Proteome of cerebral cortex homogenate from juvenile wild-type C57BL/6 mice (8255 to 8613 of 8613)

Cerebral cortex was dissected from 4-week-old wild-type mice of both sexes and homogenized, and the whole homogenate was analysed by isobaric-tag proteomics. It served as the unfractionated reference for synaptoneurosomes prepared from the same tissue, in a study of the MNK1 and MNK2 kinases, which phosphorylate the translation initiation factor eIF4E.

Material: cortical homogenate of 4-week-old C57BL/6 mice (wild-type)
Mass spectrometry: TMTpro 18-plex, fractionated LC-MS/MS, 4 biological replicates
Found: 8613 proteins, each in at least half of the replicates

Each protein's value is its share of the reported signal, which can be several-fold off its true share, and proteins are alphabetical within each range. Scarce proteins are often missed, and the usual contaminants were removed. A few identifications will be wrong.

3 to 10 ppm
symbol,protein_name
Adgre5,Adhesion G protein-coupled receptor E5
Anapc10,Anaphase-promoting complex subunit 10
Atraid,All-trans retinoic acid-induced differentiation factor
Baz2a,Bromodomain adjacent to zinc finger domain protein 2A
Brca2,Breast cancer type 2 susceptibility protein homolog
Brd9,Bromodomain-containing protein 9
Cdc123,Translation initiation factor eIF2 assembly protein
Celf6,CUGBP Elav-like family member 6
Chsy3,Chondroitin sulfate synthase 3
Clic5,Chloride intracellular channel protein 5
Coprs,Coordinator of PRMT5 and differentiation stimulator
Eef2k,Eukaryotic elongation factor 2 kinase
Foxg1,Forkhead box protein G1
Ftsj1,tRNA (cytidine(32)/guanosine(34)-2'-O)-methyltransferase
Gatad1,GATA zinc finger domain-containing protein 1
Lratd1,Protein LRATD1
Lrrc41,Leucine-rich repeat-containing protein 41
Mapk7,Mitogen-activated protein kinase 7
Masp1,Mannan-binding lectin serine protease 1
Micu2,"Calcium uptake protein 2, mitochondrial"
Mier1,Mesoderm induction early response protein 1
Nmi,N-myc-interactor
Pabir1,P2R1A-PPP2R2A-interacting phosphatase regulator 1
Pcdhb9,Protocadherin beta 9
Pex7,Peroxisomal targeting signal 2 receptor
Polg,DNA polymerase subunit gamma-1
Rnf5,E3 ubiquitin-protein ligase RNF5
Rpp25,Ribonuclease P protein subunit p25
Samd10,Sterile alpha motif domain-containing protein 10
Sec61g,Protein transport protein Sec61 subunit gamma
Tacr1,Substance-P receptor
Taf8,Transcription initiation factor TFIID subunit 8
Tmem168,Transmembrane protein 168
Trim67,Tripartite motif-containing protein 67
Trpc1/Grin2d/Ralgapb,Short transient receptor potential channel 1
Ttpa,Alpha-tocopherol transfer protein
Yipf6,Protein YIPF6
Yju2,Splicing factor YJU2
Znf32,Zinc finger protein 32
Znf593,Zinc finger protein 593

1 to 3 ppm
symbol,protein
Acd,Adrenocortical dysplasia protein
Ahr,Aryl hydrocarbon receptor
Alg14,UDP-N-acetylglucosamine transferase subunit ALG14
Alkbh7,"Alpha-ketoglutarate-dependent dioxygenase alkB homolog 7, mitochondrial"
Amer3,APC membrane recruitment protein 3
Arhgap22,Rho GTPase-activating protein 22
Arsg,Arylsulfatase G
Asb1,Ankyrin repeat and SOCS box protein 1
Axin1,Axin-1
Axl,Tyrosine-protein kinase receptor UFO
Bbs5,BBSome complex member BBS5
Bcl2,Apoptosis regulator Bcl-2
Bco2,"Carotenoid-cleaving dioxygenase, mitochondrial"
Blnk,B-cell linker protein
Bmpr1b,Bone morphogenetic protein receptor type-1B
Brwd1,Bromodomain and WD repeat-containing protein 1
Bud13,BUD13 homolog
Cacfd1,Calcium channel flower homolog
Casp1,Caspase-1
Cbx4,E3 SUMO-protein ligase CBX4
Cd36,Platelet glycoprotein 4
Cd59a,CD59A glycoprotein
Cda,Cytidine deaminase
Cdan1,Codanin-1
Cdh1,Cadherin-1
Cdkn2d,Cyclin-dependent kinase 4 inhibitor D
Cerk,Ceramide kinase
Chpt1,Cholinephosphotransferase 1
Clk3,Dual specificity protein kinase CLK3
Cmtm7,CKLF-like MARVEL transmembrane domain-containing protein 7
Col4a5,
Crls1,Cardiolipin synthase (CMP-forming)
Csl,Citrate synthase
Cspp1,Centrosome and spindle pole associated protein 1
Ctnnal1,Alpha-catulin
Cxcl12,Stromal cell-derived factor 1
D030056L22Rik,Uncharacterized protein C9orf40 homolog
D2hgdh,"D-2-hydroxyglutarate dehydrogenase, mitochondrial"
Dbndd2,Dysbindin domain-containing protein 2
Ddx55,ATP-dependent RNA helicase DDX55
Dennd2a,DENN domain-containing protein 2A
Dera,Deoxyribose-phosphate aldolase
Dhx37,DEAH (Asp-Glu-Ala-His) box polypeptide 37
Dnajc1,DnaJ homolog subfamily C member 1
Dpyd,Dihydropyrimidine dehydrogenase [NADP(+)]
Dpys,Dihydropyrimidinase
Dusp6,Dual specificity protein phosphatase 6
Dync2li1,Cytoplasmic dynein 2 light intermediate chain 1
E2f4/E2f5,Transcription factor E2F4
E9Q0B3,Uncharacterized membrane protein C3orf80 homolog
Efemp1,EGF-containing fibulin-like extracellular matrix protein 1
Enho,Adropin
Ep300,Histone acetyltransferase p300
Epc2,Enhancer of polycomb homolog 2
Eps8l1,Epidermal growth factor receptor kinase substrate 8-like protein 1
Esf1,ESF1 homolog
Exosc3,Exosome complex component RRP40
Eya4/Eya1,Protein phosphatase EYA4
Faap100,Fanconi anemia core complex-associated protein 100
Fam184b,Protein FAM184B
Fam78b,Protein FAM78B
Fbxl2,F-box/LRR-repeat protein 2
Fbxo9,F-box only protein 9
Fhdc1,FH2 domain-containing protein 1
Filip1,Filamin-A-interacting protein 1
Fkbp10,Peptidyl-prolyl cis-trans isomerase FKBP10
Fndc3b,Fibronectin type III domain-containing protein 3B
Fndc4,Fibronectin type III domain-containing protein 4
Foxj3,Forkhead box protein J3
Frmd3,FERM domain-containing protein 3
Gabarapl1,Gamma-aminobutyric acid receptor-associated protein-like 1
Gal,Galanin peptides
Galnt14,Polypeptide N-acetylgalactosaminyltransferase 14
Gbp5,Guanylate-binding protein 5
Gdf11,Growth/differentiation factor 11
Gemin8,Gem-associated protein 8
Gjb1,Gap junction beta-1 protein
Glb1l,Beta-galactosidase-1-like protein
Golm1,Golgi membrane protein 1
Gpbp1,Vasculin
Gpr107,Protein GPR107
Gpr26,G-protein coupled receptor 26
Gpr68,G-protein coupled receptor 68
Gpr88,G protein-coupled receptor 88
Gprasp3,G protein-coupled receptor associated sorting protein 3
Gxylt1,Glucoside xylosyltransferase 1
Gypc,Glycophorin-C
Hdac8,Histone deacetylase 8
Hebp2,Heme-binding protein 2
Hp,Haptoglobin
Icmt,Protein-S-isoprenylcysteine O-methyltransferase
Ifit3,Interferon-induced protein with tetratricopeptide repeats 3
Ighg2c,Ig gamma-2A chain C region secreted form
Immp2l,Mitochondrial inner membrane protease subunit 2
Imp3,U3 small nucleolar ribonucleoprotein protein IMP3
Ints15,Integrator complex subunit 15
Itpkb,Kinase
Itprid2,Protein ITPRID2
Kcnj2,Inward rectifier potassium channel 2
Kcnk1,Potassium channel subfamily K member 1
Kcnk10,Potassium channel subfamily K member 10
Kdm1b,Lysine-specific histone demethylase 1B
Kiaa2013,Uncharacterized protein KIAA2013
Lage3,EKC/KEOPS complex subunit Lage3
Lix1,Protein limb expression 1 homolog
Lpin1,Phosphatidate phosphatase LPIN1
Lrch4,Leucine-rich repeat and calponin homology domain-containing protein 4
Lrig2,Leucine-rich repeats and immunoglobulin-like domains protein 2
Lurap1l,Leucine rich adaptor protein 1-like
Ly6g6e,Lymphocyte antigen 6G6e
Mak16,Protein MAK16 homolog
Map3k20,Mitogen-activated protein kinase kinase kinase 20
Marchf1,E3 ubiquitin-protein ligase MARCHF1
Mbl2,Mannose-binding protein C
Mcrip2,MAPK regulated corepressor interacting protein 2
Med19,Mediator of RNA polymerase II transcription subunit 19
Med25,Mediator of RNA polymerase II transcription subunit 25
Megf6,Multiple epidermal growth factor-like domains protein 6
Mfsd9,Major facilitator superfamily domain-containing protein 9
Mllt1,Btk-PH-domain binding protein
Mov10,Putative helicase MOV-10
Mpzl1,Myelin protein zero-like protein 1
Mrps18c,Small ribosomal subunit protein bS18m
Ms4a14,"Membrane-spanning 4-domains, subfamily A, member 14"
Myl12a,"Myosin, light chain 12A, regulatory, non-sarcomeric"
Nacc2,Nucleus accumbens-associated protein 2
Nol7,U3 small nucleolar RNA-associated protein NOL7
Npy5r,Neuropeptide Y receptor type 5
Nr2c2ap,Nuclear receptor 2C2-associated protein
Nsmaf,Protein FAN
Nsmce3,Non-structural maintenance of chromosomes element 3 homolog
Oard1,ADP-ribose glycohydrolase OARD1
Odf2,Outer dense fiber protein 2
Ogfod2,2-oxoglutarate and iron-dependent oxygenase domain-containing protein 2
Oma1,"Metalloendopeptidase OMA1, mitochondrial"
Orm1/Orm2,Alpha-1-acid glycoprotein 1
Otud3,OTU domain-containing protein 3
P2rx7,P2X purinoceptor 7
Pabpn1,Polyadenylate-binding protein 2
Paqr7,Membrane progestin receptor alpha
Pcdhb17,Protocadherin beta 17
Pcdhb20,Protocadherin beta 20
Pcdhga5,Protocadherin gamma A5
Pcdhgb1,Protocadherin gamma B1
Pcdhgb2,Protocadherin gamma B2
Pde5a,"cGMP-specific 3',5'-cyclic phosphodiesterase"
Pgpep1,Pyroglutamyl-peptidase 1
Phf8,Histone lysine demethylase PHF8
Pias1/Pias2,E3 SUMO-protein ligase PIAS1
Pias4,E3 SUMO-protein ligase PIAS4
Pigb,"GPI alpha-1,2-mannosyltransferase 3"
Plin4,Perilipin-4
Pnpla2,Patatin-like phospholipase domain-containing protein 2
Poc5,Centrosomal protein POC5
Pole3,DNA polymerase epsilon subunit 3
Pomt1,Protein O-mannosyl-transferase 1
Pop1,"Processing of precursor 1, ribonuclease P/MRP family, (S. cerevisiae)"
Ppef1,Serine/threonine-protein phosphatase with EF-hands 1
Ppfibp2,Liprin-beta-2
Ppm1m,Protein phosphatase 1M
Prr14,Proline-rich protein 14
Pwwp4a,PWWP domain containing 4A
Pycr1,"Pyrroline-5-carboxylate reductase 1, mitochondrial"
Q0VG49,Uncharacterized protein C15orf61 homolog
Qpctl,Glutaminyl-peptide cyclotransferase-like protein
Rasgef1c,Ras-GEF domain-containing family member 1C
Rbm33,RNA-binding protein 33
Reck,Reversion-inducing cysteine-rich protein with Kazal motifs
Recql5,ATP-dependent DNA helicase Q5
Ret,Proto-oncogene tyrosine-protein kinase receptor Ret
Rfc5,Replication factor C subunit 5
Rfx1,MHC class II regulatory factor RFX1
Rfxap,Regulatory factor X-associated protein
Rgmb,Repulsive guidance molecule B
Riox2,Ribosomal oxygenase 2
Rlf,Rearranged L-myc fusion sequence
Rnf115,E3 ubiquitin-protein ligase RNF115
Rnf168,E3 ubiquitin-protein ligase RNF168
Rp1,Oxygen-regulated protein 1
Rpusd2,Pseudouridylate synthase RPUSD2
Rrn3,RNA polymerase I-specific transcription initiation factor RRN3
Rrp1b,Ribosomal RNA processing protein 1 homolog B
Rsbn1l,Round spermatid basic protein 1-like
Rsl24d1,Probable ribosome biogenesis protein RLP24
Samd4a,Protein Smaug homolog 1
Saysd1,SAYSvFN domain-containing protein 1
Schip1/Iqcj-Schip1,Schwannomin-interacting protein 1
Sdhaf1,"Succinate dehydrogenase assembly factor 1, mitochondrial"
Selenok,Selenoprotein K
Sema3e,Semaphorin-3E
Sh2b2,SH2B adapter protein 2
Sh3rf2,E3 ubiquitin-protein ligase SH3RF2
Slc22a6,Solute carrier family 22 member 6
Slc26a2,Sulfate transporter
Slc30a5,Proton-coupled zinc antiporter SLC30A5
Slc35f1,Solute carrier family 35 member F1
Slc43a1,Large neutral amino acids transporter small subunit 3
Slc5a5,Sodium/iodide cotransporter
Slc5a6,Sodium-dependent multivitamin transporter
Slc6a20a/Slc6a20b,Sodium- and chloride-dependent transporter XTRP3A
Slc9a5,Sodium/hydrogen exchanger 5
Slc9b2,Sodium/hydrogen exchanger 9B2
Smc2,Structural maintenance of chromosomes protein 2
Sphk1,Sphingosine kinase 1
Ssna1,Microtubule nucleation factor SSNA1
St7l,Suppressor of tumorigenicity 7 protein-like
Stard13,StAR-related lipid transfer protein 13
Steap2,Metalloreductase STEAP2
Supt20h,Transcription factor SPT20 homolog
Taf1,Transcription initiation factor TFIID subunit 1
Tapbp,Tapasin
Ten1,CST complex subunit TEN1
Tgfbi,Transforming growth factor-beta-induced protein ig-h3
Thrsp,Thyroid hormone-inducible hepatic protein
Tle1,Transducin-like enhancer protein 1
Tm2d1,TM2 domain-containing protein 1
Tmem129,E3 ubiquitin-protein ligase TM129
Tmem200b,Transmembrane protein 200B
Tmem231,Transmembrane protein 231
Tmem67,Meckelin
Tmem74b,Transmembrane protein 74B
Tmem88,Transmembrane protein 88
Tmtc1,Protein O-mannosyl-transferase TMTC1
Tor2a,Torsin-2A
Tpgs2,Tubulin polyglutamylase complex subunit 2
Traf3ip1,TRAF3-interacting protein 1
Tril,TLR4 interactor with leucine rich repeats
Trim26,Tripartite motif-containing protein 26
Trim72,Tripartite motif-containing protein 72
Trmt5,tRNA (guanine(37)-N(1))-methyltransferase
Tsga10,Testis-specific gene 10 protein
Tspan33,Tetraspanin-33
Ube2e3,Ubiquitin-conjugating enzyme E2 E3
Ubr3,
Usp21,Ubiquitin carboxyl-terminal hydrolase 21
Ust,Uronyl 2-sulfotransferase
Vasn,Vasorin
Vps13b,Intermembrane lipid transfer protein VPS13B
Vrk2,Serine/threonine-protein kinase VRK2
Xdh,Xanthine dehydrogenase/oxidase
Yipf5,Protein YIPF5
Zc3h7a,Zinc finger CCCH type containing 7 A
Zfc3h1,"Zinc finger, C3H1-type containing"
Zfp708,Zinc finger protein 708
Znf280d,Zinc finger protein 280D
Znf445,Zinc finger protein 445
Znf865,Zinc finger protein 865
Znhit2,Zinc finger HIT domain-containing protein 2

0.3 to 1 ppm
gene_name,protein
Adra2c,Alpha-2C adrenergic receptor
Amotl2,Angiomotin-like protein 2
Ankrd34c,Ankyrin repeat domain-containing protein 34C
Ap1ar,Adaptor-related protein complex 1 associated regulatory protein
Arl13b,ADP-ribosylation factor-like protein 13B
Carns1,Carnosine synthase 1
Cdadc1,Cytidine and dCMP deaminase domain-containing protein 1
Cenpc,Centromere protein C
Cep104,Centrosomal protein of 104 kDa
Cep120,Centrosomal protein of 120 kDa
Csgalnact1,Chondroitin sulfate N-acetylgalactosaminyltransferase 1
Ctso,Cathepsin O
Ddx49,Probable ATP-dependent RNA helicase DDX49
Dnajc17,DnaJ homolog subfamily C member 17
Dtx1,E3 ubiquitin-protein ligase DTX1
Fam241a,Uncharacterized protein FAM241A
Fam53c,Protein FAM53C
Fyb1,FYN-binding protein 1
Gemin2,Gem-associated protein 2
Gimap8,GTPase IMAP family member 8
Hbb-y,Hemoglobin subunit epsilon-Y2
Ifi47,GTP-binding protein
Ints8,Integrator complex subunit 8
Kansl2,KAT8 regulatory NSL complex subunit 2
Kif13a,Kinesin-like protein KIF13A
Kirrel1,Kin of IRRE-like protein 1
Klhl7,Kelch-like protein 7
Kmt2e/Setd5,Inactive histone-lysine N-methyltransferase 2E
Maf1,Repressor of RNA polymerase III transcription MAF1 homolog
Mdc1,Mediator of DNA damage checkpoint protein 1
Med27,Mediator of RNA polymerase II transcription subunit 27
Mmrn2,Multimerin-2
Mtrf1,"Peptide chain release factor 1, mitochondrial"
Nol4l,Nucleolar protein 4-like
Parp3,Protein mono-ADP-ribosyltransferase PARP3
Pigq,Phosphatidylinositol N-acetylglucosaminyltransferase subunit Q
Pomgnt1,"Protein O-linked-mannose beta-1,2-N-acetylglucosaminyltransferase 1"
Pradc1,Protease-associated domain-containing protein 1
Prelid3b,PRELI domain containing protein 3B
Prkn,E3 ubiquitin-protein ligase parkin
Rassf8,Ras association domain-containing protein 8
Rbm4b/Rbm4,RNA-binding protein 4B
Samd9l,Sterile alpha motif domain-containing protein 9-like
Smc6,Structural maintenance of chromosomes protein 6
Spry3,Protein sprouty homolog 3
Sumf1,Formylglycine-generating enzyme
Surf2,Surfeit locus protein 2
Tgfbr1,TGF-beta receptor type-1
Thap11,THAP domain-containing protein 11
Tm7sf3,Transmembrane 7 superfamily member 3
Tmem158,Transmembrane protein 158
Tmem63a,Mechanosensitive cation channel TMEM63A
Trpm2,Transient receptor potential cation channel subfamily M member 2
Tti1,TELO2-interacting protein 1 homolog
Ubtd1,Ubiquitin domain-containing protein 1
Vwa5b1,von Willebrand factor A domain-containing protein 5B1
Xylt1,Xylosyltransferase 1
Yif1a,Protein YIF1A
Zmat4,Zinc finger matrin-type protein 4
Znf592,Zinc finger protein 592
Znf703,Zinc finger protein 703

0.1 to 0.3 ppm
gene,protein
Actr5,Actin-related protein 5
Ifrd1,Interferon-related developmental regulator 1
Nek3,Serine/threonine-protein kinase Nek3
Pik3c2b,Phosphatidylinositol-4-phosphate 3-kinase catalytic subunit type 2 beta
Rfc1,Replication factor C subunit 1
Trpc5,Short transient receptor potential channel 5
Tusc1,Tumor suppressor candidate gene 1 protein homolog
Zfp334,Zinc finger protein 334

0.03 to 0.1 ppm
symbol,name
Eppk1,Epiplakin
Eva1b,Protein eva-1 homolog B